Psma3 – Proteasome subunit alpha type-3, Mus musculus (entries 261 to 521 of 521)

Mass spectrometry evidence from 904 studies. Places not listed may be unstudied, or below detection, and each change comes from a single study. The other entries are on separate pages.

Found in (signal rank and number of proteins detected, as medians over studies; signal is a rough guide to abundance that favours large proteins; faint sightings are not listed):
• cerebellum  no. 870 of 4500 (10 studies, middle half 730 to 1200)
• heart endothelial cells  no. 370 of 820 (1 study)
• sciatic nerve  no. 950 of 5500 (6 studies, 400 to 1400)
• cerebral microvessels  no. 620 of 2300 (1 study)
• cone photoreceptors  no. 440 of 1100 (1 study)
• RIL-175 cells  no. 580 of 1900 (1 study)
• small intestine epithelium  no. 860 of 4200 (2 studies, 680 to 1000)
• hypothalamus  no. 830 of 3900 (9 studies, middle half 780 to 990)
• corpus callosum  no. 950 of 5100 (2 studies, 820 to 1100)
• brown adipose tissue  no. 820 of 3800 (12 studies, middle half 610 to 940)
• BMA3.1A7 cells  no. 990 of 5500 (1 study)
• 1-cell embryo  no. 600 of 2000 (2 studies, 470 to 730)
• gonadal white adipocytes  no. 1200 of 7600 (1 study)
• colon epithelial cells  no. 920 of 4700 (5 studies, 780 to 1400)
• intestinal epithelial cells  no. 1100 of 7300 (1 study)
• colon crypt stem cells  no. 540 of 1600 (1 study)
• Paneth cells  no. 910 of 4600 (1 study)
• skeletal muscle fibers  no. 550 of 1700 (2 studies, 360 to 750)
• metaphase II oocytes  no. 550 of 1600 (1 study)
• CT26 cells  no. 630 of 2100 (1 study)
• hippocampal graft (Homo sapiens with Mus musculus)  no. 1200 of 7600 (1 study)
• hippocampal CA pyramidal cell layer  no. 850 of 3800 (1 study)
• glomerulus  no. 900 of 4200 (5 studies, 460 to 2300)
• reticulocytes  no. 620 of 2000 (1 study)
• muscle-tendon junction  no. 820 of 3400 (1 study)
• Paneth cells (Mus musculus with Salmonella enterica)  no. 950 of 4600 (1 study)
• C2C12 myoblasts  no. 590 of 1700 (1 study)
• kidney (Mus musculus with Mouse kidney parvovirus)  no. 650 of 2100 (1 study)
• ileum (Mus musculus with Schistosoma mansoni)  no. 470 of 1100 (1 study)
• heart  no. 860 of 3500 (34 studies, middle half 670 to 1100)
• right ventricle  no. 1000 of 4800 (4 studies, 760 to 1400)
• TtT/GF cells  no. 650 of 2000 (1 study)
• left ventricle  no. 1000 of 4700 (6 studies, 760 to 1600)
• cochlea  no. 530 of 1300 (1 study)
• lymph node fibroblastic reticular cells  no. 780 of 2800 (1 study)
• ML-1 cells  no. 1200 of 7000 (1 study)
• 2-cell embryo  no. 640 of 1800 (2 studies, 450 to 830)
• kidney tubules  no. 1200 of 6100 (2 studies, 1100 to 1200)
• trachea  no. 530 of 1300 (1 study)
• Pfa1 embryonic fibroblasts  no. 650 of 1900 (1 study)
• medial prefrontal cortex  no. 730 of 2400 (1 study)
• colon absorptive progenitor cells  no. 610 of 1600 (1 study)
• cornea  no. 480 of 1000 (2 studies, 420 to 540)
• forebrain  no. 1000 of 4700 (2 studies, 960 to 1100)
• LSK hematopoietic stem and progenitor cells  no. 600 of 1500 (1 study)
• colon secretory progenitor cells  no. 520 of 1100 (1 study)
• triceps brachii muscle  no. 700 of 2000 (1 study)
• tibialis anterior muscle  no. 710 of 2000 (3 studies, 520 to 890)
• fetal liver HSPCs  no. 980 of 3800 (1 study)
• colon enterocytes  no. 620 of 1500 (1 study)
• heart infarct border zone  no. 870 of 2900 (1 study)
• hippocampal slice culture  no. 680 of 1800 (1 study)
• kidney abscess (Mus musculus with Staphylococcus aureus)  no. 740 of 2100 (1 study)
• Th2 cells  no. 1400 of 7200 (2 studies, 1300 to 1400)
• glomerular endothelial cells  no. 1000 of 4000 (1 study)
• oocytes and preimplantation embryos  no. 850 of 2600 (1 study)
• motor cortex  no. 760 of 2100 (1 study)
• KPK cells  no. 1000 of 3700 (1 study)
• gonadal white adipose tissue  no. 540 of 1000 (1 study)
• immortalized bone marrow-derived macrophages  no. 1100 of 4400 (5 studies, 68 to 1500)
• hepatocellular carcinoma tumor  no. 560 of 1100 (1 study)
• B16-F10 cells  no. 1500 of 7400 (1 study)
• oocytes  no. 770 of 2000 (8 studies, middle half 570 to 1200)
• suprachiasmatic nucleus  no. 660 of 1500 (1 study)
• ventral tegmental area  no. 980 of 3200 (1 study)
• J774A.1 cells  no. 1300 of 5900 (1 study)
• cortical GFP-negative cells  no. 1100 of 3900 (2 studies, 1000 to 1200)
• type II pneumocytes  no. 720 of 1600 (1 study)
• renal proximal tubule cells  no. 830 of 2000 (1 study)
• nucleus accumbens  no. 760 of 1700 (4 studies, 620 to 1100)
• full-grown oocytes  no. 1100 of 3200 (2 studies, 1000 to 1100)
• mesangial cells  no. 1100 of 3500 (1 study)
• gastric epithelial cells  no. 1300 of 4400 (1 study)
• liver-recruited macrophages  no. 1300 of 4600 (1 study)
• abscess interface (Mus musculus with Staphylococcus aureus)  no. 900 of 2200 (1 study)
• pulmonary artery smooth muscle cells  no. 930 of 2200 (1 study)
• hepatocytes  no. 1300 of 3900 (5 studies, 360 to 2100)
• circle of Willis  no. 1300 of 4000 (1 study)
• primary hepatocytes  no. 1500 of 4900 (2 studies, 1100 to 2000)
• cardiomyocytes  no. 920 of 1800 (3 studies, 780 to 1100)
• mast cells  no. 1800 of 6600 (1 study)
• caudate putamen  no. 860 of 1500 (1 study)
• ventral mesencephalon  no. 880 of 1500 (1 study)
• liver endothelial cells  no. 1500 of 4100 (1 study)
• cerebrospinal fluid  no. 1100 of 2000 (2 studies, 870 to 1200)
• medial forebrain bundle  no. 910 of 1500 (1 study)
• Purkinje cells  no. 1200 of 2600 (1 study)
• kidney cortex  no. 990 of 1700 (2 studies, 890 to 1100)
• colon epithelium (Mus musculus with Citrobacter rodentium)  no. 1900 of 6300 (1 study)
• KP-1 cells  no. 1400 of 3600 (1 study)
• aortic root  no. 1200 of 2400 (1 study)
• quadriceps muscle  no. 1400 of 3100 (3 studies, 820 to 1700)
• urine  no. 1200 of 2000 (1 study)
• cardiac endothelial cells  no. 1400 of 2100 (1 study)
• intestinal crypts  no. 2000 of 3800 (2 studies, 1300 to 2700)
• mini-oocytes  no. 2600 of 6000 (1 study)

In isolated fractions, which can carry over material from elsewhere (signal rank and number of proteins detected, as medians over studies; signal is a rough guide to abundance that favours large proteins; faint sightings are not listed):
• testis, extracellular vesicles  no. 21 of 500 (1 study)
• cortical cultures, culture medium (Mus musculus with Human alphaherpesvirus 1)  no. 78 of 2600 (1 study)
• cortical neurons, membranes  no. 68 of 1900 (1 study)
• cortical cultures, culture medium  no. 91 of 2500 (1 study)
• embryonic tissues, ribosomes  no. 44 of 570 (1 study)
• SCLC cells, extracellular vesicles  no. 100 of 2300 (1 study)
• macrophages, ribosomes  no. 94 of 1400 (1 study)
• C2C12 cells, nucleus  no. 200 of 5800 (1 study)
• C2C12 cells, extracellular vesicles  no. 63 of 540 (1 study)
• bone marrow c-Kit+ cells, culture medium  no. 88 of 1000 (1 study)
• neocortex, 80S ribosomes  no. 130 of 2200 (1 study)
• MIN6 cells, culture medium  no. 98 of 1100 (1 study)
• bone marrow neutrophils, neutrophil extracellular traps (Mus musculus with SFTS virus)  no. 200 of 4200 (1 study)
• stem cells, chromatin  no. 200 of 4300 (1 study)
• small intestine, extracellular vesicles  no. 96 of 900 (1 study)
• AML12 cells, extracellular vesicles  no. 50 of 240 (1 study)
• lung, extracellular vesicles  no. 180 of 2600 (1 study)
• brain endothelial cells, extracellular vesicles  no. 250 of 4900 (1 study)
• gonadal white adipocytes, culture medium  no. 300 of 6900 (1 study)
• liver, post-nuclear supernatant  no. 220 of 3800 (1 study)
• bone marrow, cytoplasm  no. 330 of 7300 (1 study)
• embryonic stem cells, ribosome-associated proteins  no. 110 of 730 (1 study)
• bone marrow neutrophils, neutrophil extracellular traps  no. 270 of 4600 (1 study)
• C2C12 myotubes, culture medium  no. 140 of 1200 (1 study)
• embryonic fibroblasts, culture medium  no. 200 of 2300 (2 studies, 150 to 250)
• small intestinal epithelial cells, cytosol  no. 300 of 4900 (1 study)
• mesothelial cells, cytosol  no. 290 of 4200 (1 study)
• bone marrow-derived macrophages, culture medium  no. 160 of 1200 (1 study)
• embryonic stem cells, ribosome pellet  no. 130 of 730 (1 study)
• reprogrammed hepatocytes, culture medium  no. 200 of 1700 (1 study)
• brain microvessels, microvascular fragments  no. 480 of 9100 (1 study)
• cancer-associated fibroblasts, culture medium  no. 290 of 3400 (1 study)
• forebrain, ribosome-enriched fraction  no. 100 of 400 (1 study)
• embryonic fibroblasts, chromatin gradient fraction 2  no. 240 of 1900 (1 study)
• mast cell intracellular traps, secretome  no. 120 of 440 (1 study)
• neocortex, polysomes  no. 250 of 2000 (1 study)
• cytotoxic T cells, culture medium  no. 190 of 1000 (1 study)
• MC3T3-E1 cells, matrix vesicles  no. 240 of 1600 (1 study)
• hepatic stellate cells, cytosol  no. 330 of 3100 (1 study)
• pancreatic cancer cells, culture medium  no. 320 of 2800 (1 study)
• primary neurons, culture medium  no. 130 of 470 (1 study)
• retina photoreceptor segments, photoreceptor segments  no. 340 of 3000 (1 study)
• Melan-a cells, culture medium  no. 180 of 850 (1 study)
• MH-S cells, extracellular vesicles  no. 420 of 4300 (1 study)
• hippocampus, cytosol  no. 560 of 7800 (1 study)
• Tm1 cells, culture medium  no. 200 of 940 (1 study)
• skeletal muscle, cytosol  no. 250 of 1500 (1 study)
• cerebral cortex, cytosol  no. 600 of 8200 (1 study)
• pancreatic cancer cell lines, culture medium  no. 170 of 650 (1 study)
• C2C12 cells, cytoplasm  no. 560 of 6900 (1 study)
• embryonic fibroblasts, cytoplasm  no. 300 of 2000 (1 study)
• 9091 pancreatic cancer cells, culture medium  no. 360 of 2700 (1 study)
• retina, membranes  no. 440 of 4200 (1 study)
• cytotoxic T cells, extracellular vesicles  no. 170 of 590 (1 study)
• brain endothelial cells, culture medium  no. 310 of 2000 (1 study)
• embryonic stem cells, cytosol  no. 400 of 3300 (1 study)
• pancreas, soluble fraction  no. 450 of 4000 (1 study)
• hepatocytes, culture medium  no. 270 of 1400 (1 study)
• bone marrow-derived macrophages, extracellular vesicles  no. 210 of 830 (1 study)
• retina outer nuclear layer, outer nuclear layer  no. 420 of 3200 (1 study)
• 3T3-J2 fibroblasts, culture medium  no. 250 of 1100 (1 study)
• MC38 cells, culture medium  no. 320 of 1800 (1 study)
• liver, membranes  no. 460 of 3500 (1 study)
• astrocytes, culture medium  no. 460 of 3400 (1 study)
• embryonic stem cells, nucleus  no. 520 of 4200 (1 study)
• dental epithelium, cytoplasm  no. 240 of 790 (1 study)
• gastrocnemius muscle, soluble fraction  no. 570 of 4300 (1 study)
• cortical neuron soma, soma  no. 680 of 5800 (1 study)
• cortical neuron neurites, neurites  no. 620 of 4500 (1 study)
• skeletal muscle, soluble fraction  no. 510 of 3100 (1 study)
• heart, membranes  no. 480 of 2700 (1 study)
• Neuro-2a cells, soluble fraction  no. 330 of 1300 (1 study)
• liver, extracellular vesicles  no. 370 of 1400 (1 study)
• heart left ventricle, soluble fraction  no. 620 of 3800 (1 study)
• liver, cytoplasm  no. 840 of 6600 (1 study)
• primary myoblasts, cytoplasm  no. 660 of 3800 (1 study)
• skeletal muscle, insoluble fraction  no. 450 of 1800 (1 study)
• tail tendon, soluble fraction  no. 560 of 2600 (1 study)
• testis, 80S ribosomes  no. 410 of 1400 (1 study)
• embryonic fibroblasts, membranes  no. 680 of 3700 (1 study)
• primary hepatocytes, culture medium  no. 600 of 2900 (1 study)
• adipocytes, extracellular vesicles  no. 490 of 1800 (1 study)
• induced regulatory T cells, cell surface  no. 580 of 2400 (1 study)
• brain, synaptoneurosomes  no. 780 of 4300 (1 study)
• liver, nucleus  no. 640 of 2800 (1 study)
• cerebral cortex, synaptoneurosomes  no. 1200 of 8600 (1 study)
• cerebral cortex, synaptosomes  no. 1000 of 6400 (2 studies, 810 to 1200)
• T-cell blasts, T-cell immunological synaptosomes  no. 730 of 3300 (1 study)
• lung, nuclear extract  no. 1100 of 7400 (1 study)
• 8661 pancreatic cancer cells, culture medium  no. 670 of 2600 (1 study)
• brain, synaptic vesicles  no. 740 of 3100 (1 study)
• T-cell blasts, exosomes  no. 750 of 3100 (1 study)
• hippocampus, synaptosomes  no. 1100 of 6400 (2 studies, 770 to 1400)
• frontal cortex, synaptosomes  no. 750 of 3000 (1 study)
• striatum synaptosomes, synaptosomes  no. 700 of 2500 (1 study)
• bone marrow, membranes  no. 1300 of 8500 (1 study)
• spinal cord, insoluble fraction  no. 900 of 3800 (1 study)
• GT1-7 cells, light organelle pellet  no. 870 of 3500 (1 study)
• J774 macrophages, light membranes  no. 830 of 3100 (1 study)
• liver, nuclear extract  no. 1200 of 6500 (1 study)
• striatum, synaptosomes  no. 1400 of 7800 (1 study)
• kidney, nuclear extract  no. 1400 of 7200 (1 study)
• GT1-7 cells, mitochondria  no. 970 of 3400 (1 study)
• brain, mitochondria  no. 920 of 3100 (1 study)
• small intestinal epithelial cells, membranes  no. 1300 of 6400 (1 study)
• dermal microvascular endothelial cells, extracellular vesicles  no. 970 of 3300 (1 study)
• brown adipose tissue, mitochondria  no. 1200 of 4300 (1 study)
• mesothelial cells, membranes  no. 1700 of 6000 (1 study)

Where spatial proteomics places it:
• cytosol  RAW264.7 cells
• proteasome  E14TG2a cells

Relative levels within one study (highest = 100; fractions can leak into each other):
• skeletal muscle 100, heart 75, liver 69, spleen 67, down to cerebellum 42
• liver 100, brain 56, kidney 55
• thymus 100, spleen 99, lung 99, kidney 9
• skeletal muscle 100, heart 97, gonadal adipose tissue 92, subcutaneous white adipose tissue 84, down to small intestine 19
• paw skin 100, dorsal root ganglion 67, dorsal spinal cord 67, sciatic nerve 47
• fractions of neural stem cells: cytosol 100, whole 48, nucleus 8
• fractions of 4T1 cells: 2800 g pellet 100, large extracellular vesicles 76, small extracellular vesicles 62, blebbisomes 45, down to motile vesicles 42

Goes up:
• obese vs lean mice, SEC-isolated AdEVs [adipocyte-derived extracellular vesicles from epididymal white adipose tissue of male C57BL/6J mice, isolated by size-exclusion chromatography]: 2.6x (n=4)
• blastocyst vs full-grown oocyte [blastocysts from C57BL/6J female x PWK/PhJ male mice, cultured in vitro from 8-cell embryos vs full-grown oocytes of C57BL/6J female mice]: 2.1x (n=2)
• ZNG1 mutant vs wild type, both with Beng50 [cultured mouse cells with mutant ZNG1 vs cultured mouse cells with wild-type ZNG1]: 1.5x (n=4)
• Bud23 knockout (Mck-Cre) vs Cre-negative littermate control [hearts of 26-day-old Bud23 fl/fl mice]: 1.6x (n=3)
• heterozygous Chchd10 mutant knock-in vs wild type [heart tissue of mice]: 1.3x (n=4)
• unilateral ureteral obstruction vs sham operation [kidney of adult mice]: 1.6x (n=5)
• hepatocyte-specific Atg7 knockout vs control [cytoplasmic fraction of livers from 3-month-old C57BL/6 mice]: 1.8x
• IgE, IL-4 and IL-33 vs untreated [cultured primary mouse mast cells]: 1.9x (n=4)
• day 21 vs day 7 of osteogenic differentiation [matrix vesicles isolated from extracellular matrix of MC3T3-E1 mouse osteoblast cultures]: 1.4x (n=3)

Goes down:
• mTOR inhibitor (5 days) vs normal E4.5 [single pre-implantation mouse embryos]: 1.6x (n=4)
• 12 weeks high-fat diet vs chow diet, in wild type [brown adipose tissue of mice]: 1.7x (n=4)
• CD3/CD28 activation for 48 h vs non-stimulated, empty vector [primary CD4+ T cells from mice transduced with an empty vector]: 1.5x (n=4)
• DSS colitis day 80 vs healthy [decellularized extracellular matrix of colon from mice]: 2x (n=5)
• CYLD-deficient vs wild-type, day 3 of reprogramming [mouse embryonic fibroblasts and early iPSC colonies during reprogramming with Yamanaka factors]: 1.6x (n=3)
• CYLD-deficient vs wild-type, day 4 of reprogramming [mouse embryonic fibroblasts and early iPSC colonies during reprogramming with Yamanaka factors]: 2.1x (n=3)
• type 2 diabetes (DMSO vehicle) vs healthy control [hippocampus of adult mice]: 1.5x (n=4)
• Coxiella burnetii infection vs uninfected [extracellular vesicles from J774 mouse macrophage cultures]: 1.5x
• DEN-induced tumor vs saline-treated liver [mitochondria isolated from liver of adult C3H/HeJ mice]: 1.8x (n=8)
• NRF1 knockout vs control [liver of adult C57BL/6 mice]: 1.9x (n=12)
• liver-specific Lonp1 knockout vs wild type [liver of mice]: 1.5x (n=3)
• p62 T352A knock-in vs p62 wild type, both with hepatocyte Atg7 knockout [cytoplasmic fraction of livers from 3-month-old C57BL/6 mice]: 1.5x
• 4F mini-oocytes (day 21) vs in vivo fully grown oocytes [oocyte-like cells (mini-oocytes) induced in culture from mouse embryonic stem cells vs fully grown oocytes collected from ovaries of mice]: 3.8x (n=3)
• 8F mini-oocytes (day 21) vs in vivo fully grown oocytes [oocyte-like cells (mini-oocytes) induced in culture from mouse embryonic stem cells vs fully grown oocytes collected from ovaries of mice]: 2.4x (n=3)
• old vs young [back skin of mice]: 1.4x (n=4)
• zygotene vs leptotene spermatocytes [sorted male germ cells from mouse testis]: 1.8x (n=3)

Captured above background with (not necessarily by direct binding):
• doxycycline-induced V2 complementation vs no doxycycline [BiCAP GFP-trap pull-downs of FAM134B1-Venus fragment complexes from C2C12 myotubes]: 5x (n=4)
• FAM134B1/FAM134B2 complex pull-down vs uninduced control [BiCAP GFP-trap pull-downs of FAM134B1-Venus fragment complexes from C2C12 myotubes]: 4.4x (n=4)
• FLAG-Eif4a2 PTC pull-down vs empty FLAG vector [anti-FLAG pull-downs from Eif4a2-knockout mouse embryonic stem cells]: 2.6x (n=3)
• RACK2 pull-down vs beads without RACK2 [pull-downs with avidin beads from mouse liver lysate]: 61x (n=2)
• APEX2-CCNF biotinylation with biotin-phenol vs without biotin-phenol [streptavidin pull-downs from mouse N2a cells stably expressing myc-APEX2-CCNF]: 11x (n=3)

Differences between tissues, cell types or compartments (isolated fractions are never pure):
• MoVes vs large EVs [extracellular vesicles from mouse 4T1 breast cancer cells]: 2.1x lower (n=3)
• pericentric heterochromatin vs whole nuclei, brain [Mus musculus brain]: quantified only in brain nuclei (n=3)
• brain capillary fraction vs whole brain lysate [Mus musculus]: 3.5x lower (n=4)
• cTECs vs mTECs [Mus musculus]: 1.4x higher (n=3)
• kidney vs liver, ZT10 [Mus musculus nuclear extract]: 1.8x lower (n=3)
• liver vs kidney [Mus musculus]: 1.5x higher (n=4)
• liver vs brain [Mus musculus]: 1.8x higher (n=2)
• liver vs brain [Mus musculus]: 1.5x higher (n=2)
• lung vs kidney [Mus musculus]: 8.8x higher (n=3)
• lung vs liver, ZT7 [Mus musculus nuclear extract]: 1.6x higher (n=3)
• lung vs liver, ZT10 [Mus musculus nuclear extract]: 1.7x lower (n=3)
• nucleus vs whole cell input [mouse neural stem cells]: 5.8x lower (n=4)
• nucleus vs cytosol [mouse neural stem cells]: 12x lower (n=4)
• TIS vs parental cell lysate [Mus musculus T-cell blasts]: 2x lower (n=3)
• exosomes vs parental cell lysate [Mus musculus T-cell blasts]: 1.5x lower (n=3)
• TIS vs parental cell lysate [Mus musculus T-cell blasts]: 2.1x lower (n=3)

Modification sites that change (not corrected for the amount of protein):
• S250 phosphorylation (O70435): Ybx1 shRNA knockdown vs non-targeting shRNA [mouse Ba/F3 pro-B cells expressing JAK2 V617F]: 2.2x higher (n=4)
• S250 phosphorylation (O70435): ErbB2 knock-in with ERRα knockout vs wild type [hearts of 15-week-old male FVB mice]: 1.5x lower (n=5)